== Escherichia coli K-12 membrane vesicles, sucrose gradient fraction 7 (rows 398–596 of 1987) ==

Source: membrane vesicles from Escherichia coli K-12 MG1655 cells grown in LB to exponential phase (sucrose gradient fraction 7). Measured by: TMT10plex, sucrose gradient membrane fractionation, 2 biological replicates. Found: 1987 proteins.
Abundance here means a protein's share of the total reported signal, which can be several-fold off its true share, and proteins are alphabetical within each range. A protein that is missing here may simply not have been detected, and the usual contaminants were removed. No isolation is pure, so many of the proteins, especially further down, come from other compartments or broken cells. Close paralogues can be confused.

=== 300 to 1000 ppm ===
• acrD – Probable aminoglycoside efflux pump [P24177]	annotated in: cell inner membrane
• ahpC – Alkyl hydroperoxide reductase C [P0AE08]	annotated in: cytoplasm
• apbE – FAD:protein FMN transferase [P0AB85]	annotated in: cell inner membrane
• arcA – Aerobic respiration control protein ArcA [P0A9Q1]	annotated in: cytoplasm
• aroG – Phospho-2-dehydro-3-deoxyheptonate aldolase, Phe-sensitive [P0AB91]
• aroH – Phospho-2-dehydro-3-deoxyheptonate aldolase, Trp-sensitive [P00887]
• asnB – Asparagine synthetase B [glutamine-hydrolyzing] [P22106]
• aspA – Aspartate ammonia-lyase [P0AC38]
• atpC – ATP synthase epsilon chain [P0A6E6]	annotated in: cell inner membrane
• barA – Signal transduction histidine-protein kinase BarA [P0AEC5]	annotated in: cell inner membrane
• bcsB – Cyclic di-GMP-binding protein [P37652]	annotated in: cell inner membrane
• cadA – Inducible lysine decarboxylase [P0A9H3]	annotated in: cytoplasm
• cadC – Transcriptional activator CadC [P23890]	annotated in: cell inner membrane
• carB – Carbamoyl phosphate synthase large chain [P00968]
• ccp – Cytochrome c peroxidase Ccp [P37197]	annotated in: cell inner membrane
• cdh – CDP-diacylglycerol pyrophosphatase [P06282]	annotated in: cell inner membrane
• clsA – Cardiolipin synthase A [P0A6H8]	annotated in: cell inner membrane
• corA – Magnesium transport protein CorA [P0ABI4]	annotated in: cell inner membrane
• cpxA – Sensor histidine kinase CpxA [P0AE82]	annotated in: cell inner membrane
• csrD – RNase E specificity factor CsrD [P13518]	annotated in: cell membrane
• cstA – Peptide transporter CstA [P15078]	annotated in: cell inner membrane
• cyaA – Adenylate cyclase [P00936]	annotated in: cytoplasm
• cydC – Glutathione/L-cysteine transport system ATP-binding/permease protein CydC [P23886]	annotated in: cell inner membrane
• dctA – Aerobic C4-dicarboxylate transport protein [P0A830]	annotated in: cell inner membrane
• dedD – Cell division protein DedD [P09549]	annotated in: cell inner membrane
• deoA – Thymidine phosphorylase [P07650]
• dgcJ – Probable diguanylate cyclase DgcJ [P76237]	annotated in: cell inner membrane
• dnaX – DNA polymerase III subunit tau [P06710]
• dppD – Dipeptide transport ATP-binding protein DppD [P0AAG0]	annotated in: cell inner membrane
• dppF – Dipeptide transport ATP-binding protein DppF [P37313]	annotated in: cell inner membrane
• dsdX – D-serine transporter DsdX [P08555]	annotated in: cell inner membrane
• dtpA – Dipeptide and tripeptide permease A [P77304]	annotated in: cell inner membrane
• dxs – 1-deoxy-D-xylulose-5-phosphate synthase [P77488]
• elaB – Protein ElaB [P0AEH5]	annotated in: cell inner membrane
• emtA – Endo-type membrane-bound lytic murein transglycosylase A [P0C960]	annotated in: cell outer membrane
• envZ – Sensor histidine kinase EnvZ [P0AEJ4]	annotated in: cell inner membrane
• era – GTPase Era [P06616]	annotated in: cytoplasm and cell inner membrane
• etk – Tyrosine-protein kinase etk [P38134]	annotated in: cell inner membrane
• exbB – Biopolymer transport protein ExbB [P0ABU7]	annotated in: cell inner membrane
• fabA – 3-hydroxydecanoyl-[acyl-carrier-protein] dehydratase [P0A6Q3]	annotated in: cytoplasm
• fabZ – 3-hydroxyacyl-[acyl-carrier-protein] dehydratase FabZ [P0A6Q6]	annotated in: cytoplasm
• fadJ – Fatty acid oxidation complex subunit alpha [P77399]	annotated in: cytoplasm
• fbp – Fructose-1,6-bisphosphatase class 1 [P0A993]	annotated in: cytoplasm
• fnr – Fumarate and nitrate reduction regulatory protein [P0A9E5]	annotated in: cytoplasm
• frdC – Fumarate reductase subunit C [P0A8Q0]	annotated in: cell inner membrane
• ftsQ – Cell division protein FtsQ [P06136]	annotated in: cell inner membrane
• galF – UTP--glucose-1-phosphate uridylyltransferase [P0AAB6]
• gatC – PTS system galactitol-specific EIIC component [P69831]	annotated in: cell inner membrane
• glmS – Glutamine--fructose-6-phosphate aminotransferase [isomerizing] [P17169]	annotated in: cytoplasm
• glnD – Bifunctional uridylyltransferase/uridylyl-removing enzyme [P27249]
• glnQ – Glutamine transport ATP-binding protein GlnQ [P10346]	annotated in: cell inner membrane
• glpX – Fructose-1,6-bisphosphatase 1 class 2 [P0A9C9]	annotated in: cytoplasm
• gltB – Glutamate synthase [NADPH] large chain [P09831]
• gltL – Glutamate/aspartate import ATP-binding protein GltL [P0AAG3]	annotated in: cell inner membrane
• gltP – Proton/glutamate-aspartate symporter [P21345]	annotated in: cell inner membrane
• gnd – 6-phosphogluconate dehydrogenase, decarboxylating [P00350]
• gntT – High-affinity gluconate transporter [P39835]	annotated in: cell inner membrane
• hemG – Protoporphyrinogen IX dehydrogenase [quinone] [P0ACB4]	annotated in: cell inner membrane
• hflX – GTPase HflX [P25519]	annotated in: cytoplasm
• hsdM – Type I restriction enzyme EcoKI methylase subunit [P08957]
• hsdR – Type I restriction enzyme EcoKI endonuclease subunit [P08956]
• htpX – Protease HtpX [P23894]	annotated in: cell inner membrane
• htrL – Protein HtrL [P25666]
• hybC – Hydrogenase-2 large chain [P0ACE0]	annotated in: cell membrane
• ileS – Isoleucine--tRNA ligase [P00956]	annotated in: cytoplasm
• infC – Translation initiation factor IF-3 [P0A707]	annotated in: cytoplasm
• katG – Catalase-peroxidase [P13029]
• kup – Low affinity potassium transport system protein Kup [P63183]	annotated in: cell inner membrane
• lapB – Lipopolysaccharide assembly protein B [P0AB58]	annotated in: cell inner membrane
• leuS – Leucine--tRNA ligase [P07813]	annotated in: cytoplasm
• lhgD – L-2-hydroxyglutarate dehydrogenase [P37339]	annotated in: cell inner membrane
• lnt – Apolipoprotein N-acyltransferase [P23930]	annotated in: cell inner membrane
• lolD – Lipoprotein-releasing system ATP-binding protein LolD [P75957]	annotated in: cell inner membrane
• lolE – Lipoprotein-releasing system transmembrane protein LolE [P75958]	annotated in: cell inner membrane
• lpoB – Penicillin-binding protein activator LpoB [P0AB38]	annotated in: cell outer membrane
• lptA – Lipopolysaccharide export system protein LptA [P0ADV1]	annotated in: periplasm
• lptB – Lipopolysaccharide export system ATP-binding protein LptB [P0A9V1]	annotated in: cytoplasm and cell inner membrane
• lptF – Lipopolysaccharide export system permease protein LptF [P0AF98]	annotated in: cell inner membrane
• lpxM – Lipid A biosynthesis myristoyltransferase [P24205]	annotated in: cell inner membrane
• lysU – Lysine--tRNA ligase, heat inducible [P0A8N5]	annotated in: cytoplasm
• macB – Macrolide export ATP-binding/permease protein MacB [P75831]	annotated in: cell inner membrane
• malM – Maltose operon periplasmic protein [P03841]	annotated in: periplasm
• mdlA – Multidrug resistance-like ATP-binding protein MdlA [P77265]	annotated in: cell inner membrane
• mdtA – Multidrug resistance protein MdtA [P76397]	annotated in: cell inner membrane
• mlaD – Intermembrane phospholipid transport system binding protein MlaD [P64604]	annotated in: cell inner membrane
• mlaF – Intermembrane phospholipid transport system ATP-binding protein MlaF [P63386]	annotated in: cell inner membrane
• mlc – DNA-binding transcriptional repressor Mlc [P50456]	annotated in: cytoplasm
• mltB – Membrane-bound lytic murein transglycosylase B [P41052]	annotated in: cell outer membrane
• mnmE – tRNA modification GTPase MnmE [P25522]	annotated in: cytoplasm
• mqo – Malate:quinone oxidoreductase [P33940]
• mraY – Phospho-N-acetylmuramoyl-pentapeptide-transferase [P0A6W3]	annotated in: cell inner membrane
• mrdB – Peptidoglycan glycosyltransferase MrdB [P0ABG7]	annotated in: cell inner membrane
• mscL – Large-conductance mechanosensitive channel [P0A742]	annotated in: cell inner membrane
• mukF – Chromosome partition protein MukF [P60293]	annotated in: cytoplasm and nucleoid
• murC – UDP-N-acetylmuramate--L-alanine ligase [P17952]	annotated in: cytoplasm
• murG – UDP-N-acetylglucosamine--N-acetylmuramyl-(pentapeptide) pyrophosphoryl-undecaprenol N-acetylglucosamine transferase [P17443]	annotated in: cell inner membrane
• nagC – DNA-binding transcriptional dual regulator NagC [P0AF20]
• napA – Periplasmic nitrate reductase [P33937]	annotated in: periplasm
• narX – Nitrate/nitrite sensor protein NarX [P0AFA2]	annotated in: cell inner membrane
• nlpI – Lipoprotein NlpI [P0AFB1]	annotated in: cell membrane
• nmpC – Putative outer membrane porin protein NmpC [P21420]	annotated in: cell outer membrane
• opgE – Phosphoethanolamine transferase OpgE [P75785]	annotated in: cell inner membrane
• oppA – Periplasmic oligopeptide-binding protein OppA [P23843]	annotated in: periplasm
• paeA – Polyamine export protein [P0AE45]	annotated in: cell inner membrane
• pcnB – Poly(A) polymerase I [P0ABF1]	annotated in: cytoplasm and cell inner membrane
• pdeA – Probable cyclic di-GMP phosphodiesterase PdeA [P23842]	annotated in: cell membrane
• pdeI – Probable cyclic di-GMP phosphodiesterase PdeI [P75800]	annotated in: cell membrane
• phoE – Outer membrane porin PhoE [P02932]	annotated in: cell outer membrane
• phoQ – Sensor protein PhoQ [P23837]	annotated in: cell inner membrane
• phoU – Phosphate-specific transport system accessory protein PhoU [P0A9K7]	annotated in: cytoplasm
• plaP – Low-affinity putrescine importer PlaP [P0AA47]	annotated in: cell inner membrane
• plsC – 1-acyl-sn-glycerol-3-phosphate acyltransferase [P26647]	annotated in: cell inner membrane
• potB – Spermidine/putrescine transport system permease protein PotB [P0AFK4]	annotated in: cell inner membrane
• ppc – Phosphoenolpyruvate carboxylase [P00864]
• prfC – Peptide chain release factor RF3 [P0A7I4]	annotated in: cytoplasm
• proP – Proline/betaine transporter [P0C0L7]	annotated in: cell inner membrane
• proV – Glycine betaine/proline betaine transport system ATP-binding protein ProV [P14175]	annotated in: cell inner membrane
• psd – Phosphatidylserine decarboxylase proenzyme [P0A8K1]	annotated in: cell membrane
• pssA – CDP-diacylglycerol--serine O-phosphatidyltransferase PssA [P23830]	annotated in: cytoplasm and cell inner membrane
• ravA – Regulatory ATPase RavA [P31473]	annotated in: cytoplasm and cell inner membrane
• rbbA – Ribosome-associated ATPase [P37624]	annotated in: cell inner membrane
• relA – GTP pyrophosphokinase [P0AG20]
• rfbA – Glucose-1-phosphate thymidylyltransferase 1 [P37744]
• ribF – Bifunctional riboflavin kinase/FMN adenylyltransferase [P0AG40]
• rimO – Ribosomal protein uS12 methylthiotransferase RimO [P0AEI4]	annotated in: cytoplasm
• rnr – Ribonuclease R [P21499]	annotated in: cytoplasm
• rplQ – Large ribosomal subunit protein bL17 [P0AG44]
• rplX – Large ribosomal subunit protein uL24 [P60624]
• rpmA – Large ribosomal subunit protein bL27 [P0A7L8]
• rpoA – DNA-directed RNA polymerase subunit alpha [P0A7Z4]
• rpoE – ECF RNA polymerase sigma-E factor [P0AGB6]	annotated in: cytoplasm
• rpsF – Small ribosomal subunit protein bS6 [P02358]
• rpsK – Small ribosomal subunit protein uS11 [P0A7R9]
• rpsL – Small ribosomal subunit protein uS12 [P0A7S3]
• rpsN – Small ribosomal subunit protein uS14 [P0AG59]
• rpsQ – Small ribosomal subunit protein uS17 [P0AG63]
• rpsR – Small ribosomal subunit protein bS18 [P0A7T7]
• rseP – Regulator of sigma-E protease RseP [P0AEH1]	annotated in: cell inner membrane
• sapA – Probable ABC transporter periplasmic-binding protein SapA [Q47622]	annotated in: periplasm
• sapD – Putrescine export system ATP-binding protein SapD [P0AAH4]	annotated in: cell inner membrane
• sucA – 2-oxoglutarate dehydrogenase E1 component [P0AFG3]
• tatA – Sec-independent protein translocase protein TatA [P69428]	annotated in: cell inner membrane
• tcyN – L-cystine transport system ATP-binding protein TcyN [P37774]	annotated in: cell inner membrane
• tdcE – PFL-like enzyme TdcE [P42632]	annotated in: cytoplasm
• thiI – tRNA sulfurtransferase [P77718]	annotated in: cytoplasm
• tolB – Tol-Pal system protein TolB [P0A855]	annotated in: periplasm
• trhP – tRNA hydroxylation protein P [P76403]
• trkA – Trk system potassium uptake protein TrkA [P0AGI8]	annotated in: cell inner membrane
• trmJ – tRNA (cytidine/uridine-2'-O-)-methyltransferase TrmJ [P0AE01]	annotated in: cytoplasm
• trpB – Tryptophan synthase beta chain [P0A879]
• tyrR – HTH-type transcriptional regulatory protein TyrR [P07604]	annotated in: cytoplasm
• ubiA – 4-hydroxybenzoate octaprenyltransferase [P0AGK1]	annotated in: cell inner membrane
• ubiB – Probable protein kinase UbiB [P0A6A0]	annotated in: cell inner membrane
• ucpA – Oxidoreductase UcpA [P37440]
• upp – Uracil phosphoribosyltransferase [P0A8F0]
• uspE – Universal stress protein E [P0AAC0]	annotated in: cytoplasm
• uvrB – UvrABC system protein B [P0A8F8]	annotated in: cytoplasm
• valS – Valine--tRNA ligase [P07118]	annotated in: cytoplasm
• waaA – 3-deoxy-D-manno-octulosonic acid transferase [P0AC75]	annotated in: cell inner membrane
• waaG – Lipopolysaccharide glucosyltransferase WaaG [P25740]	annotated in: cell inner membrane
• waaP – Lipopolysaccharide core heptose(I) kinase WaaP [P25741]
• waaQ – Lipopolysaccharide heptosyltransferase 3 [P25742]
• waaY – Lipopolysaccharide core heptose(II) kinase WaaY [P27240]
• waaZ – Probable 3-deoxy-manno-octulosonic acid transferase [P27241]	annotated in: cytoplasm
• wbbJ – Putative lipopolysaccharide biosynthesis O-acetyl transferase WbbJ [P37750]
• wecA – Undecaprenyl-phosphate alpha-N-acetylglucosaminyl 1-phosphate transferase [P0AC78]	annotated in: cell inner membrane
• wecF – TDP-N-acetylfucosamine:lipid II N-acetylfucosaminyltransferase [P56258]	annotated in: cell inner membrane
• ybaL – Putative cation/proton antiporter YbaL [P39830]	annotated in: cell inner membrane
• ybbO – Uncharacterized oxidoreductase YbbO [P0AFP4]
• ybcH – Uncharacterized protein YbcH [P37325]
• ybiS – Probable L,D-transpeptidase YbiS [P0AAX8]	annotated in: periplasm
• ybjL – Putative transport protein YbjL [P60869]	annotated in: cell membrane
• ybjP – Uncharacterized lipoprotein YbjP [P75818]	annotated in: cell membrane
• ycbZ – Putative Lon protease homolog [P75867]
• ydbH – Probable phospholipid transport protein YdbH [P52645]	annotated in: cell inner membrane
• yddB – Uncharacterized protein YddB [P31827]	annotated in: cell outer membrane
• ydfG – NADP-dependent 3-hydroxy acid dehydrogenase YdfG [P39831]
• ydiY – Uncharacterized protein YdiY [P76206]
• yeaY – Uncharacterized lipoprotein YeaY [P0AA91]	annotated in: cell membrane
• yejM – Inner membrane protein YejM [P0AD27]	annotated in: cell inner membrane
• yfaZ – Outer membrane protein YfaZ [P76471]	annotated in: cell outer membrane
• yfcH – Epimerase family protein YfcH [P77775]
• yfdH – Prophage bactoprenol glucosyl transferase homolog [P77293]	annotated in: cell inner membrane
• yfeY – Uncharacterized protein YfeY [P76537]
• ygiB – UPF0441 protein YgiB [P0ADT2]
• ygiQ – UPF0313 protein YgiQ [Q46861]
• yhaM – UPF0597 protein YhaM [P42626]
• yheS – Probable ATP-binding protein YheS [P63389]
• yhhM – Uncharacterized protein YhhM [P37615]
• yiaD – Probable lipoprotein YiaD [P37665]	annotated in: cell inner membrane and cell outer membrane
• yiaF – Uncharacterized protein YiaF [P0ADK0]
• yjgR – Uncharacterized protein YjgR [P39342]
• ynbE – Outer membrane lipoprotein YnbE [P64448]	annotated in: cell outer membrane
• ynfB – UPF0482 protein YnfB [P76170]
• yniB – Uncharacterized protein YniB [P76208]	annotated in: cell membrane
• yojI – ABC transporter ATP-binding/permease protein YojI [P33941]	annotated in: cell inner membrane
• yqeG – Inner membrane transport protein YqeG [P63340]	annotated in: cell inner membrane
• yqhA – UPF0114 protein YqhA [P67244]	annotated in: cell membrane
• znuC – Zinc import ATP-binding protein ZnuC [P0A9X1]	annotated in: cell inner membrane